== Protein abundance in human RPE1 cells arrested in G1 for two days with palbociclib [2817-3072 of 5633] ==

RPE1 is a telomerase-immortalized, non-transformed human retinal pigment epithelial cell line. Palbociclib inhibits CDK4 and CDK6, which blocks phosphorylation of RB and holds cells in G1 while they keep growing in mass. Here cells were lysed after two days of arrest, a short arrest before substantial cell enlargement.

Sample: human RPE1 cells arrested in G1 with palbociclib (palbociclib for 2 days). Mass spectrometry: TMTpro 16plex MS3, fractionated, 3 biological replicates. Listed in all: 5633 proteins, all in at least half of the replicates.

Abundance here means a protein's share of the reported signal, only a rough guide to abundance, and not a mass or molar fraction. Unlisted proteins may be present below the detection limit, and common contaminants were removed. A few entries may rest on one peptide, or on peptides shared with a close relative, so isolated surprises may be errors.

2817. CHCHD2P9 Putative coiled-coil-helix-coiled-coil-helix domain-containing protein CHCHD2P9, mitochondrial	32 ppm
2818. SLC39A7 Zinc transporter SLC39A7	32 ppm
2819. GPAA1 GPI-anchor transamidase component GPAA1	32 ppm
2820. GNA13 Guanine nucleotide-binding protein subunit alpha-13	32 ppm
2821. ARMCX1 Armadillo repeat-containing X-linked protein 1	32 ppm
2822. DNAJC2 DnaJ homolog subfamily C member 2	32 ppm
2823. STK3 Serine/threonine-protein kinase 3	32 ppm
2824. NDRG3 Protein NDRG3	32 ppm
2825. PPIC Peptidyl-prolyl cis-trans isomerase C	32 ppm
2826. ABI2 Abl interactor 2	32 ppm
2827. SAR1B Small COPII coat GTPase SAR1B	32 ppm
2828. TPBG Trophoblast glycoprotein	32 ppm
2829. ACBD6 Acyl-CoA-binding domain-containing protein 6	32 ppm
2830. VPS11 Vacuolar protein sorting-associated protein 11 homolog	32 ppm
2831. BCL2L13 Bcl-2-like protein 13	32 ppm
2832. STX7 Syntaxin-7	32 ppm
2833. RELCH RAB11-binding protein RELCH	32 ppm
2834. NPM3 Nucleoplasmin-3	32 ppm
2835. APTX Aprataxin	31 ppm
2836. DYNLT1 Dynein light chain Tctex-type 1	31 ppm
2837. SLC39A14 Metal cation symporter ZIP14	31 ppm
2838. SNRPC U1 small nuclear ribonucleoprotein C	31 ppm
2839. GTF2E2 Transcription initiation factor IIE subunit beta	31 ppm
2840. MPG DNA-3-methyladenine glycosylase	31 ppm
2841. SLC1A5 Neutral amino acid transporter B(0)	31 ppm
2842. SFRP1 Secreted frizzled-related protein 1	31 ppm
2843. AGO2 Protein argonaute-2	31 ppm
2844. FNBP1 Formin-binding protein 1	31 ppm
2845. EDC3 Enhancer of mRNA-decapping protein 3	31 ppm
2846. PRMT3 Protein arginine N-methyltransferase 3	31 ppm
2847. RRS1 Ribosome biogenesis regulatory protein homolog	31 ppm
2848. NIPSNAP1 Protein NipSnap homolog 1	31 ppm
2849. ARHGEF7 Rho guanine nucleotide exchange factor 7	31 ppm
2850. SKP1 S-phase kinase-associated protein 1	31 ppm
2851. LAS1L Ribosomal biogenesis protein LAS1L	31 ppm
2852. EPM2AIP1 EPM2A-interacting protein 1	31 ppm
2853. WDR33 pre-mRNA 3' end processing protein WDR33	31 ppm
2854. MARK2 Serine/threonine-protein kinase MARK2	31 ppm
2855. VPS16 Vacuolar protein sorting-associated protein 16 homolog	31 ppm
2856. CHUK Inhibitor of nuclear factor kappa-B kinase subunit alpha	31 ppm
2857. MICAL1 [F-actin]-monooxygenase MICAL1	31 ppm
2858. NUP58 Nucleoporin p58/p45	31 ppm
2859. ARHGAP12 Rho GTPase-activating protein 12	31 ppm
2860. BCAT2 Branched-chain-amino-acid aminotransferase, mitochondrial	31 ppm
2861. SLC7A5 Large neutral amino acids transporter small subunit 1	31 ppm
2862. QRSL1 Glutamyl-tRNA(Gln) amidotransferase subunit A, mitochondrial	31 ppm
2863. DTX3L E3 ubiquitin-protein ligase DTX3L	31 ppm
2864. RIGI Antiviral innate immune response receptor RIG-I	31 ppm
2865. WLS Protein wntless homolog	30 ppm
2866. LYRM4 LYR motif-containing protein 4	30 ppm
2867. SACS Sacsin	30 ppm
2868. MRPL27 Large ribosomal subunit protein bL27m	30 ppm
2869. CDC16 Cell division cycle protein 16 homolog	30 ppm
2870. GNL3L Guanine nucleotide-binding protein-like 3-like protein	30 ppm
2871. COG7 Conserved oligomeric Golgi complex subunit 7	30 ppm
2872. JAK1 Tyrosine-protein kinase JAK1	30 ppm
2873. WDR6 tRNA (34-2'-O)-methyltransferase regulator WDR6	30 ppm
2874. PRCC Proline-rich protein PRCC	30 ppm
2875. MFN2 Mitofusin-2	30 ppm
2876. ATP6V1G1 V-type proton ATPase subunit G 1	30 ppm
2877. KCTD10 BTB/POZ domain-containing adapter for CUL3-mediated RhoA degradation protein 3	30 ppm
2878. NES Nestin	30 ppm
2879. TMEM30A Cell cycle control protein 50A	30 ppm
2880. SNTB1 Beta-1-syntrophin	30 ppm
2881. TMED3 Transmembrane emp24 domain-containing protein 3	30 ppm
2882. MPHOSPH10 U3 small nucleolar ribonucleoprotein protein MPP10	30 ppm
2883. DDX24 ATP-dependent RNA helicase DDX24	30 ppm
2884. DPCD Protein DPCD	30 ppm
2885. ANK2 Ankyrin-2	30 ppm
2886. TBCEL Tubulin-specific chaperone cofactor E-like protein	30 ppm
2887. UPF3B Regulator of nonsense transcripts 3B	30 ppm
2888. CRIM1 Cysteine-rich motor neuron 1 protein	30 ppm
2889. KIF3A Kinesin-like protein KIF3A	30 ppm
2890. CHMP1B Charged multivesicular body protein 1b	30 ppm
2891. TFB2M Dimethyladenosine transferase 2, mitochondrial	30 ppm
2892. ARF5 ADP-ribosylation factor 5	30 ppm
2893. DNPH1 5-hydroxymethyl-dUMP N-hydrolase	30 ppm
2894. FOXK1 Forkhead box protein K1	30 ppm
2895. AKT1 RAC-alpha serine/threonine-protein kinase	30 ppm
2896. NDUFB6 NADH dehydrogenase [ubiquinone] 1 beta subcomplex subunit 6	30 ppm
2897. DIDO1 Death-inducer obliterator 1	30 ppm
2898. EVPL Envoplakin	30 ppm
2899. HMGN1 Non-histone chromosomal protein HMG-14	30 ppm
2900. ANLN Anillin	30 ppm
2901. HSPA12A Heat shock 70 kDa protein 12A	30 ppm
2902. NDUFA11 NADH dehydrogenase [ubiquinone] 1 alpha subcomplex subunit 11	30 ppm
2903. NDUFA3 NADH dehydrogenase [ubiquinone] 1 alpha subcomplex subunit 3	30 ppm
2904. DPYD Dihydropyrimidine dehydrogenase [NADP(+)]	30 ppm
2905. MAPKAP1 Target of rapamycin complex 2 subunit MAPKAP1	29 ppm
2906. EXOSC6 Exosome complex component MTR3	29 ppm
2907. BCR Breakpoint cluster region protein	29 ppm
2908. SIAE Sialate O-acetylesterase	29 ppm
2909. NT5DC3 5'-nucleotidase domain-containing protein 3	29 ppm
2910. LRRC8A Volume-regulated anion channel subunit LRRC8A	29 ppm
2911. YTHDC1 YTH domain-containing protein 1	29 ppm
2912. BRD4 Bromodomain-containing protein 4	29 ppm
2913. RRP15 RRP15-like protein	29 ppm
2914. ZRANB2 Zinc finger Ran-binding domain-containing protein 2	29 ppm
2915. PPM1A Protein phosphatase 1A	29 ppm
2916. CLIP2 CAP-Gly domain-containing linker protein 2	29 ppm
2917. RMDN3 Regulator of microtubule dynamics protein 3	29 ppm
2918. CARS2 Probable cysteine--tRNA ligase, mitochondrial	29 ppm
2919. RBMS2 RNA-binding motif, single-stranded-interacting protein 2	29 ppm
2920. DNAJB6 DnaJ homolog subfamily B member 6	29 ppm
2921. PSD3 PH and SEC7 domain-containing protein 3	29 ppm
2922. KIAA1217 Sickle tail protein homolog	29 ppm
2923. USP4 Ubiquitin carboxyl-terminal hydrolase 4	29 ppm
2924. GTF3C1 General transcription factor 3C polypeptide 1	29 ppm
2925. SMIM15 Small integral membrane protein 15	29 ppm
2926. AKAP8 A-kinase anchor protein 8	29 ppm
2927. TXLNG Gamma-taxilin	29 ppm
2928. TACO1 Translational activator of cytochrome c oxidase 1	29 ppm
2929. TMED5 Transmembrane emp24 domain-containing protein 5	29 ppm
2930. PAK1IP1 p21-activated protein kinase-interacting protein 1	29 ppm
2931. MTMR9 Myotubularin-related protein 9	29 ppm
2932. RWDD4 RWD domain-containing protein 4	29 ppm
2933. UCK2 Uridine-cytidine kinase 2	29 ppm
2934. TRMT1 tRNA (guanine(26)-N(2))-dimethyltransferase	29 ppm
2935. RABEP2 Rab GTPase-binding effector protein 2	29 ppm
2936. POLR2C DNA-directed RNA polymerase II subunit RPB3	29 ppm
2937. CFDP1 Craniofacial development protein 1	29 ppm
2938. LAMTOR1 Ragulator complex protein LAMTOR1	29 ppm
2939. ELOA Elongin-A	29 ppm
2940. AHCTF1 Protein ELYS	29 ppm
2941. MRPS10 Small ribosomal subunit protein uS10m	29 ppm
2942. RTF2 Replication termination factor 2	29 ppm
2943. CNOT10 CCR4-NOT transcription complex subunit 10	29 ppm
2944. FIP1L1 Pre-mRNA 3'-end-processing factor FIP1	29 ppm
2945. PGP Glycerol-3-phosphate phosphatase	29 ppm
2946. AARS2 Alanine--tRNA ligase, mitochondrial	29 ppm
2947. MRPL21 Large ribosomal subunit protein bL21m	29 ppm
2948. QRICH1 Transcriptional regulator QRICH1	29 ppm
2949. EXOC6B Exocyst complex component 6B	28 ppm
2950. CCPG1 Cell cycle progression protein 1	28 ppm
2951. NEDD1 Protein NEDD1	28 ppm
2952. SZRD1 SUZ RNA-binding domain-containing	28 ppm
2953. NR2F1 COUP transcription factor 1	28 ppm
2954. SNAP23 Synaptosomal-associated protein 23	28 ppm
2955. PRUNE2 Protein prune homolog 2	28 ppm
2956. METTL13 eEF1A lysine and N-terminal methyltransferase	28 ppm
2957. DOCK10 Dedicator of cytokinesis protein 10	28 ppm
2958. ZNF622 Cytoplasmic 60S subunit biogenesis factor ZNF622	28 ppm
2959. LNPEP Leucyl-cystinyl aminopeptidase	28 ppm
2960. MRPL28 Large ribosomal subunit protein bL28m	28 ppm
2961. MRPS6 Small ribosomal subunit protein bS6m	28 ppm
2962. VASN Vasorin	28 ppm
2963. METTL3 N(6)-adenosine-methyltransferase catalytic subunit METTL3	28 ppm
2964. CDK6 Cyclin-dependent kinase 6	28 ppm
2965. GSK3B Glycogen synthase kinase-3 beta	28 ppm
2966. XRCC1 DNA repair protein XRCC1	28 ppm
2967. TTC9C Tetratricopeptide repeat protein 9C	28 ppm
2968. NIT1 Deaminated glutathione amidase	28 ppm
2969. TRMT112 Multifunctional methyltransferase subunit TRM112-like protein	28 ppm
2970. TOMM20 Mitochondrial import receptor subunit TOM20 homolog	28 ppm
2971. PROCR Endothelial protein C receptor	28 ppm
2972. CROCC Rootletin	28 ppm
2973. PRPF38A Pre-mRNA-splicing factor 38A	28 ppm
2974. ERCC2 General transcription and DNA repair factor IIH helicase subunit XPD	28 ppm
2975. NELFE Negative elongation factor E	28 ppm
2976. RPP30 Ribonuclease P protein subunit p30	28 ppm
2977. TELO2 Telomere length regulation protein TEL2 homolog	28 ppm
2978. GTF3A Transcription factor IIIA	28 ppm
2979. TXNIP Thioredoxin-interacting protein	28 ppm
2980. NDUFB11 NADH dehydrogenase [ubiquinone] 1 beta subcomplex subunit 11, mitochondrial	28 ppm
2981. NFU1 NFU1 iron-sulfur cluster scaffold homolog, mitochondrial	28 ppm
2982. ASCC1 Activating signal cointegrator 1 complex subunit 1	28 ppm
2983. EHBP1 EH domain-binding protein 1	28 ppm
2984. TTC38 Tetratricopeptide repeat protein 38	28 ppm
2985. CDC42EP1 Cdc42 effector protein 1	28 ppm
2986. SGSH N-sulphoglucosamine sulphohydrolase	28 ppm
2987. MAP7D3 MAP7 domain-containing protein 3	27 ppm
2988. GCLC Glutamate--cysteine ligase catalytic subunit	27 ppm
2989. PBXIP1 Pre-B-cell leukemia transcription factor-interacting protein 1	27 ppm
2990. RPUSD4 Pseudouridylate synthase RPUSD4, mitochondrial	27 ppm
2991. RAB22A Ras-related protein Rab-22A	27 ppm
2992. GTF2E1 General transcription factor IIE subunit 1	27 ppm
2993. CDC42EP3 Cdc42 effector protein 3	27 ppm
2994. ACOT13 Acyl-coenzyme A thioesterase 13	27 ppm
2995. PRNP Major prion protein	27 ppm
2996. PIK3R4 Phosphoinositide 3-kinase regulatory subunit 4	27 ppm
2997. NOP14 Nucleolar protein 14	27 ppm
2998. PIK3C3 Phosphatidylinositol 3-kinase catalytic subunit type 3	27 ppm
2999. CSRP2 Cysteine and glycine-rich protein 2	27 ppm
3000. GFPT2 Glutamine--fructose-6-phosphate aminotransferase [isomerizing] 2	27 ppm
3001. EEF2K Eukaryotic elongation factor 2 kinase	27 ppm
3002. MRPS17 Small ribosomal subunit protein uS17m	27 ppm
3003. FOCAD Focadhesin	27 ppm
3004. CCDC86 Coiled-coil domain-containing protein 86	27 ppm
3005. FCHO2 F-BAR domain only protein 2	27 ppm
3006. UBXN6 UBX domain-containing protein 6	27 ppm
3007. RAB8A Ras-related protein Rab-8A	27 ppm
3008. NEK6 Serine/threonine-protein kinase Nek6	27 ppm
3009. NXF1 Nuclear RNA export factor 1	27 ppm
3010. DHRS1 Dehydrogenase/reductase SDR family member 1	27 ppm
3011. IFIT3 Interferon-induced protein with tetratricopeptide repeats 3	27 ppm
3012. POLR2E DNA-directed RNA polymerases I, II, and III subunit RPABC1	27 ppm
3013. TNS2 Tensin-2	27 ppm
3014. PPP1R21 Protein phosphatase 1 regulatory subunit 21	27 ppm
3015. TMED1 Transmembrane emp24 domain-containing protein 1	27 ppm
3016. MRPL58 Large ribosomal subunit protein mL62	27 ppm
3017. ILKAP Integrin-linked kinase-associated serine/threonine phosphatase 2C	27 ppm
3018. WDR48 WD repeat-containing protein 48	27 ppm
3019. RPL36AL Ribosomal protein eL42-like	27 ppm
3020. DCAF7 DDB1- and CUL4-associated factor 7	27 ppm
3021. CCZ1B Vacuolar fusion protein CCZ1 homolog B	27 ppm
3022. AGRN Agrin	27 ppm
3023. SCO1 Protein SCO1 homolog, mitochondrial	27 ppm
3024. TAPBP Tapasin	27 ppm
3025. RBPMS RNA-binding protein with multiple splicing	26 ppm
3026. BIN3 Bridging integrator 3	26 ppm
3027. ANAPC1 Anaphase-promoting complex subunit 1	26 ppm
3028. HERC2 E3 ubiquitin-protein ligase HERC2	26 ppm
3029. CUL7 Cullin-7	26 ppm
3030. NUP88 Nuclear pore complex protein Nup88	26 ppm
3031. TNPO2 Transportin-2	26 ppm
3032. DCTPP1 dCTP pyrophosphatase 1	26 ppm
3033. DHTKD1 2-oxoadipate dehydrogenase complex component E1	26 ppm
3034. STRN3 Striatin-3	26 ppm
3035. ARMCX2 Armadillo repeat-containing X-linked protein 2	26 ppm
3036. NELFA Negative elongation factor A	26 ppm
3037. VPS33B Vacuolar protein sorting-associated protein 33B	26 ppm
3038. PRSS23 Serine protease 23	26 ppm
3039. RPS6KB1 Ribosomal protein S6 kinase beta-1	26 ppm
3040. CETN2 Centrin-2	26 ppm
3041. LGALS3BP Galectin-3-binding protein	26 ppm
3042. CPSF2 Cleavage and polyadenylation specificity factor subunit 2	26 ppm
3043. LIG3 DNA ligase 3	26 ppm
3044. PHF6 PHD finger protein 6	26 ppm
3045. TIA1 Cytotoxic granule associated RNA binding protein TIA1	26 ppm
3046. ZMIZ1 Zinc finger MIZ domain-containing protein 1	26 ppm
3047. EMG1 Ribosomal RNA small subunit methyltransferase NEP1	26 ppm
3048. LSM7 U6 snRNA-associated Sm-like protein LSm7	26 ppm
3049. PPP6R3 Serine/threonine-protein phosphatase 6 regulatory subunit 3	26 ppm
3050. PPIG Peptidyl-prolyl cis-trans isomerase G	26 ppm
3051. TPD52L1 Tumor protein D53	26 ppm
3052. MRPS33 Small ribosomal subunit protein mS33	26 ppm
3053. CASP6 Caspase-6	26 ppm
3054. MKI67 Proliferation marker protein Ki-67	26 ppm
3055. DHRS4 Dehydrogenase/reductase SDR family member 4	26 ppm
3056. HEBP2 Heme-binding protein 2	26 ppm
3057. GGA1 ADP-ribosylation factor-binding protein GGA1	26 ppm
3058. DIMT1 Dimethyladenosine transferase	26 ppm
3059. ASXL3 Putative Polycomb group protein ASXL3	26 ppm
3060. RABEPK Rab9 effector protein with kelch motifs	26 ppm
3061. TAP1 Antigen peptide transporter 1	26 ppm
3062. GOLPH3 Golgi phosphoprotein 3	25 ppm
3063. PGM2L1 Glucose 1,6-bisphosphate synthase	25 ppm
3064. RDH14 Retinol dehydrogenase 14	25 ppm
3065. STOML2 Stomatin-like protein 2, mitochondrial	25 ppm
3066. RPRD1B Regulation of nuclear pre-mRNA domain-containing protein 1B	25 ppm
3067. ARL6IP1 ADP-ribosylation factor-like protein 6-interacting protein 1	25 ppm
3068. EMC2 ER membrane protein complex subunit 2	25 ppm
3069. DCAF13 DDB1- and CUL4-associated factor 13	25 ppm
3070. POLR1A DNA-directed RNA polymerase I subunit RPA1	25 ppm
3071. POLR1E DNA-directed RNA polymerase I subunit RPA49	25 ppm
3072. TIMM50 Mitochondrial import inner membrane translocase subunit TIM50	25 ppm